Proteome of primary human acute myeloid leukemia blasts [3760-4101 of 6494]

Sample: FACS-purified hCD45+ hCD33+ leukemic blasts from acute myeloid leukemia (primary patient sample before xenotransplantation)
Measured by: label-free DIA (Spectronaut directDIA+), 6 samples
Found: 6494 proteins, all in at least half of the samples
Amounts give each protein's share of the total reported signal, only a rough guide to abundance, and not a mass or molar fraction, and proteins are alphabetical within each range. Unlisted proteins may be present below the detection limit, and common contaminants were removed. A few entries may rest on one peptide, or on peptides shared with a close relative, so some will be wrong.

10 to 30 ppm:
gene,name
ACOT11,Acyl-coenzyme A thioesterase 11
ACTR10,Actin-related protein 10
AGO3,Protein argonaute-3
AIF1,Allograft inflammatory factor 1
AKAP13,A-kinase anchor protein 13
AKAP7,A-kinase anchor protein 7 isoform gamma
AKAP8L,A-kinase anchor protein 8-like
ALG12,"Dol-P-Man:Man(7)GlcNAc(2)-PP-Dol alpha-1,6-mannosyltransferase"
ALKBH5,RNA demethylase ALKBH5
Amfr,E3 ubiquitin-protein ligase AMFR
AOAH,Acyloxyacyl hydrolase
AP1G1,AP-1 complex subunit gamma-1
AP4S1,AP-4 complex subunit sigma-1
ARAF,Serine/threonine-protein kinase A-Raf
ARL3,ADP-ribosylation factor-like protein 3
ASCC3,Activating signal cointegrator 1 complex subunit 3
ASNS,Asparagine synthetase [glutamine-hydrolyzing]
ASTE1,Single-strand DNA endonuclease ASTE1
ATAD2,ATPase family AAA domain-containing protein 2
ATL1,Atlastin-1
ATP1B1,Sodium/potassium-transporting ATPase subunit beta-1
ATP23,Mitochondrial inner membrane protease ATP23 homolog
ATP2B1,Plasma membrane calcium-transporting ATPase 1
ATRX,Transcriptional regulator ATRX
AVL9,Late secretory pathway protein AVL9 homolog
B3GLCT,"Beta-1,3-glucosyltransferase"
BCAP29,B-cell receptor-associated protein 29
BICD2,Protein bicaudal D homolog 2
BLOC1S5,Biogenesis of lysosome-related organelles complex 1 subunit 5
BST1,ADP-ribosyl cyclase/cyclic ADP-ribose hydrolase 2
C2orf49,Ashwin
C3orf38,Uncharacterized protein C3orf38
C5AR1,C5a anaphylatoxin chemotactic receptor 1
C5orf22,UPF0489 protein C5orf22
C7orf25,UPF0415 protein C7orf25
CANT1,Soluble calcium-activated nucleotidase 1
CAPN7,Calpain-7
CCNH,Cyclin-H
CCNK,Cyclin-K
CCT7,T-complex protein 1 subunit eta
CD180,CD180 antigen
CD300LF,CMRF35-like molecule 1
CD38,ADP-ribosyl cyclase/cyclic ADP-ribose hydrolase 1
CDC16,Cell division cycle protein 16 homolog
CDCA7L,Cell division cycle-associated 7-like protein
CEBPB,CCAAT/enhancer-binding protein beta
CENATAC,Centrosomal AT-AC splicing factor
CENPB,Major centromere autoantigen B
CEP128,Centrosomal protein of 128 kDa
CERS6,Ceramide synthase 6
CFD,Complement factor D
Chmp2b,Charged multivesicular body protein 2b
CHURC1,Protein Churchill
CISD1,CDGSH iron-sulfur domain-containing protein 1
CLASP2,CLIP-associating protein 2
CLEC12A,C-type lectin domain family 12 member A
CLEC16A,Protein CLEC16A
CLIP1,CAP-Gly domain-containing linker protein 1
CLPP,"ATP-dependent Clp protease proteolytic subunit, mitochondrial"
CLTB,Clathrin light chain B
CNNM4,Metal transporter CNNM4
Cnot11,CCR4-NOT transcription complex subunit 11
COG2,Conserved oligomeric Golgi complex subunit 2
COL6A1,Collagen alpha-1(VI) chain
COPS4,COP9 signalosome complex subunit 4
CPNE2,Copine-2
CRELD1,Protein disulfide isomerase CRELD1
CRIP2,Cysteine-rich protein 2
CTNND1,Catenin delta-1
CTSO,Cathepsin O
CTU2,Cytoplasmic tRNA 2-thiolation protein 2
CYBRD1,Plasma membrane ascorbate-dependent reductase CYBRD1
CYP27A1,"Sterol 26-hydroxylase, mitochondrial"
CYTH4,Cytohesin-4
DCAF16,DDB1- and CUL4-associated factor 16
DCP2,m7GpppN-mRNA hydrolase
DDX19B,ATP-dependent RNA helicase DDX19B
DDX5,Probable ATP-dependent RNA helicase DDX5
DDX59,Probable ATP-dependent RNA helicase DDX59
DDX60,Probable ATP-dependent RNA helicase DDX60
DECR2,"Peroxisomal 2,4-dienoyl-CoA reductase [(3E)-enoyl-CoA-producing]"
DHCR24,Delta(24)-sterol reductase
DHRS11,Dehydrogenase/reductase SDR family member 11
DHRS4,Dehydrogenase/reductase SDR family member 4
DNAJC2,DnaJ homolog subfamily C member 2
Dnajc5,DnaJ homolog subfamily C member 5
DNM2,Dynamin-2
DPM3,Dolichol-phosphate mannosyltransferase subunit 3
DPP9,Dipeptidyl peptidase 9
DPYSL3,Dihydropyrimidinase-related protein 3
DR1,Protein Dr1
DSN1,Kinetochore-associated protein DSN1 homolog
DTD1,D-aminoacyl-tRNA deacylase 1
DUS2,tRNA-dihydrouridine(20) synthase [NAD(P)+]-like
DUSP22,Dual specificity protein phosphatase 22
EARS2,"Nondiscriminating glutamyl-tRNA synthetase EARS2, mitochondrial"
ECD,Protein ecdysoneless homolog
EEF1AKMT2,EEF1A lysine methyltransferase 2
EEF1E1,Eukaryotic translation elongation factor 1 epsilon-1
ELP2,Elongator complex protein 2
ENDOG,"Endonuclease G, mitochondrial"
ERGIC3,Endoplasmic reticulum-Golgi intermediate compartment protein 3
Erh,Enhancer of rudimentary homolog
Fam107b,Protein FAM107B
FAM111A,Serine protease FAM111A
FAM76B,Protein FAM76B
FAM98A,Protein FAM98A
FBXL12,F-box/LRR-repeat protein 12
FCN1,Ficolin-1
FHL1,Four and a half LIM domains protein 1
FKBP7,Peptidyl-prolyl cis-trans isomerase FKBP7
FNBP4,Formin-binding protein 4
FRMD8,FERM domain-containing protein 8
GABPA,GA-binding protein alpha chain
GCC2,GRIP and coiled-coil domain-containing protein 2
GCSH,"Glycine cleavage system H protein, mitochondrial"
GDPGP1,GDP-D-glucose phosphorylase 1
GIMAP7,GTPase IMAP family member 7
Gmeb2,Glucocorticoid modulatory element-binding protein 2
GNL1,Guanine nucleotide-binding protein-like 1
GOLGA3,Golgin subfamily A member 3
GPAT4,Glycerol-3-phosphate acyltransferase 4
GPKOW,G-patch domain and KOW motifs-containing protein
GPR107,Protein GPR107
GPR89A/GPR89B,Golgi pH regulator A
GTF2F1,General transcription factor IIF subunit 1
H3-5/H3-3a,Histone H3.3C
HACL1,2-hydroxyacyl-CoA lyase 1
HERC4,Probable E3 ubiquitin-protein ligase HERC4
HLA-DMB,"HLA class II histocompatibility antigen, DM beta chain"
HLA-DRB1,"HLA class II histocompatibility antigen, DRB1 beta chain"
HPS3,BLOC-2 complex member HPS3
HPS5,BLOC-2 complex member HPS5
HSD17B8,(3R)-3-hydroxyacyl-CoA dehydrogenase
ING1,Inhibitor of growth protein 1
INPP4A,Inositol polyphosphate-4-phosphatase type I A
INPP5B,"Type II inositol 1,4,5-trisphosphate 5-phosphatase"
IPO13,Importin-13
IPO8,Importin-8
KANK2,KN motif and ankyrin repeat domain-containing protein 2
KLC1,Kinesin light chain 1
KMT2D,Histone-lysine N-methyltransferase 2D
L3MBTL2,Lethal(3)malignant brain tumor-like protein 2
Limd2,LIM domain-containing protein 2
LMBRD1,Lysosomal cobalamin transport escort protein LMBD1
LNPK,Endoplasmic reticulum junction formation protein lunapark
LRIF1,Ligand-dependent nuclear receptor-interacting factor 1
LRP1,Prolow-density lipoprotein receptor-related protein 1
LRSAM1,E3 ubiquitin-protein ligase LRSAM1
LSM12,Protein LSM12
LTC4S,Leukotriene C4 synthase
LTN1,E3 ubiquitin-protein ligase listerin
MACROH2A2,Core histone macro-H2A.2
MAD2L1BP,MAD2L1-binding protein
MAEA,E3 ubiquitin-protein transferase MAEA
MAGED2,Melanoma-associated antigen D2
MAP2K4,Dual specificity mitogen-activated protein kinase kinase 4
MAP3K7,Mitogen-activated protein kinase kinase kinase 7
MAPK3,Mitogen-activated protein kinase 3
MCEE,"Methylmalonyl-CoA epimerase, mitochondrial"
MDM1,Nuclear protein MDM1
METTL1,tRNA (guanine-N(7)-)-methyltransferase
MGA,MAX gene-associated protein
MGAT1,"Alpha-1,3-mannosyl-glycoprotein 2-beta-N-acetylglucosaminyltransferase"
Mief1,Mitochondrial dynamics protein MID51
MIGA1,Mitoguardin 1
MKLN1,Muskelin
MPDU1,Mannose-P-dolichol utilization defect 1 protein
MPV17,Mitochondrial inner membrane protein Mpv17
MRPL27,Large ribosomal subunit protein bL27m
MRPL43,Large ribosomal subunit protein mL43
MRPL53,Large ribosomal subunit protein mL53
MRPS5,Small ribosomal subunit protein uS5m
MSL1,Male-specific lethal 1 homolog
MSL3,MSL complex subunit 3
MTMR14,"Phosphatidylinositol-3,5-bisphosphate 3-phosphatase MTMR14"
NCAPD2,Condensin complex subunit 1
NCK2,Cytoplasmic protein NCK2
NDUFAF4,NADH dehydrogenase [ubiquinone] 1 alpha subcomplex assembly factor 4
NDUFAF7,"Protein arginine methyltransferase NDUFAF7, mitochondrial"
NDUFB1,NADH dehydrogenase [ubiquinone] 1 beta subcomplex subunit 1
NDUFB11,"NADH dehydrogenase [ubiquinone] 1 beta subcomplex subunit 11, mitochondrial"
NDUFB7,NADH dehydrogenase [ubiquinone] 1 beta subcomplex subunit 7
NELFE,Negative elongation factor E
NEMF,Ribosome quality control complex subunit NEMF
NFATC1,"Nuclear factor of activated T-cells, cytoplasmic 1"
NHSL2,NHS-like protein 2
NOA1,Nitric oxide-associated protein 1
Nop10,H/ACA ribonucleoprotein complex subunit 3
NOP16,Nucleolar protein 16
NPTN,Neuroplastin
NR2C2,Nuclear receptor subfamily 2 group C member 2
NSMCE1,Non-structural maintenance of chromosomes element 1 homolog
NSMCE4A,Non-structural maintenance of chromosomes element 4 homolog A
NSUN5,28S rRNA (cytosine-C(5))-methyltransferase
NT5C2,Cytosolic purine 5'-nucleotidase
NUCB1,Nucleobindin-1
NUDCD3,NudC domain-containing protein 3
NUDT16,U8 snoRNA-decapping enzyme
NUP42,Nucleoporin NUP42
NUP54,Nucleoporin p54
NUP62,Nuclear pore glycoprotein p62
NVL,Nuclear valosin-containing protein-like
OAS1,2'-5'-oligoadenylate synthase 1
OCIAD1,OCIA domain-containing protein 1
ODR4,Protein odr-4 homolog
OSBPL9,Oxysterol-binding protein-related protein 9
OTUD4,OTU domain-containing protein 4
OXNAD1,Oxidoreductase NAD-binding domain-containing protein 1
PATL1,Protein PAT1 homolog 1
PCTP,Phosphatidylcholine transfer protein
PDK3,"[Pyruvate dehydrogenase (acetyl-transferring)] kinase isozyme 3, mitochondrial"
PDXDC1,Pyridoxal-dependent decarboxylase domain-containing protein 1
PFDN1,Prefoldin subunit 1
PHF21A,PHD finger protein 21A
PICALM,Phosphatidylinositol-binding clathrin assembly protein
PIGK,GPI-anchor transamidase
PIP4P2,"Type 2 phosphatidylinositol 4,5-bisphosphate 4-phosphatase"
PITPNA,Phosphatidylinositol transfer protein alpha isoform
PLA2G4A,Cytosolic phospholipase A2
PLCB3,"1-phosphatidylinositol 4,5-bisphosphate phosphodiesterase beta-3"
POLR3B,DNA-directed RNA polymerase III subunit RPC2
POLR3C,DNA-directed RNA polymerase III subunit RPC3
POLR3E,DNA-directed RNA polymerase III subunit RPC5
POU2F1,"POU domain, class 2, transcription factor 1"
PPHLN1,Periphilin-1
PPME1,Protein phosphatase methylesterase 1
PSMB7,Proteasome subunit beta type-7
PSMD2,26S proteasome non-ATPase regulatory subunit 2
PSMD3,26S proteasome non-ATPase regulatory subunit 3
PXMP2,Peroxisomal membrane protein 2
PXN,Paxillin
PYCR3,Pyrroline-5-carboxylate reductase 3
Q6ZSR9,Uncharacterized protein FLJ45252
QPRT,Nicotinate-nucleotide pyrophosphorylase [carboxylating]
RAB9A,Ras-related protein Rab-9A
RABGEF1,Rab5 GDP/GTP exchange factor
RAD17,Cell cycle checkpoint protein RAD17
RAE1,mRNA export factor RAE1
RBM45,RNA-binding protein 45
RBM4B,RNA-binding protein 4B
RCC1L,RCC1-like G exchanging factor-like protein
REEP3,Receptor expression-enhancing protein 3
RETREG2,Reticulophagy regulator 2
RGP1,RAB6A-GEF complex partner protein 2
RHBDD1,Rhomboid-related protein 4
RIN3,Ras and Rab interactor 3
RINT1,RAD50-interacting protein 1
RIPK2,Receptor-interacting serine/threonine-protein kinase 2
RIPK3,Receptor-interacting serine/threonine-protein kinase 3
RIPOR2,Rho family-interacting cell polarization regulator 2
RPAIN,RPA-interacting protein
RPP40,Ribonuclease P protein subunit p40
RPS6KB2,Ribosomal protein S6 kinase beta-2
RPSA,Small ribosomal subunit protein uS2
RPUSD3,Mitochondrial mRNA pseudouridine synthase RPUSD3
Sap130,Histone deacetylase complex subunit SAP130
Scai,Protein SCAI
SCARB1,Scavenger receptor class B member 1
SCPEP1,Retinoid-inducible serine carboxypeptidase
SEC23A,Protein transport protein Sec23A
SEL1L,Protein sel-1 homolog 1
SENP3,Sentrin-specific protease 3
SETDB1,Histone-lysine N-methyltransferase SETDB1
SETX,Probable helicase senataxin
SFT2D3,Vesicle transport protein SFT2C
SGK3,Serine/threonine-protein kinase Sgk3
SGSH,N-sulphoglucosamine sulphohydrolase
SH2D1A,SH2 domain-containing protein 1A
SIGIRR,Single Ig IL-1-related receptor
SIRT3,"NAD-dependent protein deacetylase sirtuin-3, mitochondrial"
SIRT7,NAD-dependent protein deacetylase sirtuin-7
SLC12A2,Solute carrier family 12 member 2
SLC12A9,Solute carrier family 12 member 9
SLC27A3,Long-chain fatty acid transport protein 3
SLC30A6,Zinc transporter 6
SLC66A3,Solute carrier family 66 member 3
SLFN5,Schlafen family member 5
SMYD3,Histone-lysine N-methyltransferase SMYD3
SNW1,SNW domain-containing protein 1
SPG21,Maspardin
SPTY2D1,Protein SPT2 homolog
STX4,Syntaxin-4
STX6,Syntaxin-6
STX7,Syntaxin-7
SUDS3,Sin3 histone deacetylase corepressor complex component SDS3
SURF2,Surfeit locus protein 2
TAF2,Transcription initiation factor TFIID subunit 2
TAF4,Transcription initiation factor TFIID subunit 4
TBC1D1,TBC1 domain family member 1
TBC1D23,TBC1 domain family member 23
TCEAL4,Transcription elongation factor A protein-like 4
TELO2,Telomere length regulation protein TEL2 homolog
TIMM10,Mitochondrial import inner membrane translocase subunit Tim10
TIMMDC1,"Complex I assembly factor TIMMDC1, mitochondrial"
TM7SF3,Transmembrane 7 superfamily member 3
TMEM126B,"Complex I assembly factor TMEM126B, mitochondrial"
TMEM209,Transmembrane protein 209
TMEM259,Membralin
TMF1,TATA element modulatory factor
TNIP1,TNFAIP3-interacting protein 1
TOMM40L,Mitochondrial import receptor subunit TOM40B
TOP3A,DNA topoisomerase 3-alpha
TOR3A,Torsin-3A
TP53I11,Tumor protein p53-inducible protein 11
TPPP3,Tubulin polymerization-promoting protein family member 3
TRAF6,TNF receptor-associated factor 6
TRAM1,Translocating chain-associated membrane protein 1
TRAPPC10,Trafficking protein particle complex subunit 10
TRAPPC11,Trafficking protein particle complex subunit 11
TRIR,Telomerase RNA component interacting RNase
TRMT61A,tRNA (adenine(58)-N(1))-methyltransferase catalytic subunit TRMT61A
TRMT61B,"tRNA (adenine(58)-N(1))-methyltransferase, mitochondrial"
TSC2,Tuberin
TTC27,Tetratricopeptide repeat protein 27
TTC5,Tetratricopeptide repeat protein 5
UBAP2,Ubiquitin-associated protein 2
UBAP2L,Ubiquitin-associated protein 2-like
UBE2F,NEDD8-conjugating enzyme UBE2F
UCHL3,Ubiquitin carboxyl-terminal hydrolase isozyme L3
UQCC2,Ubiquinol-cytochrome c reductase complex assembly factor 2
UXT,Protein UXT
VAV2,Guanine nucleotide exchange factor VAV2
VAV3,Guanine nucleotide exchange factor VAV3
VIRMA,Protein virilizer homolog
VPS33B,Vacuolar protein sorting-associated protein 33B
WASHC3,WASH complex subunit 3
WASHC4,WASH complex subunit 4
WBP4,WW domain-binding protein 4
WDR74,WD repeat-containing protein 74
ZC3H14,Zinc finger CCCH domain-containing protein 14
ZC3H7B,Zinc finger CCCH domain-containing protein 7B
ZFTRAF1,Zinc finger TRAF-type-containing protein 1
ZNF512B,Zinc finger protein 512B
ZNF622,Cytoplasmic 60S subunit biogenesis factor ZNF622
ZNF629,Zinc finger protein 629
ZNF654,Zinc finger protein 654
ZNF768,Zinc finger protein 768
ZNF787,Zinc finger protein 787
ZNF800,Zinc finger protein 800
ZNF830,Zinc finger protein 830
Zyg11b,Protein zyg-11 homolog B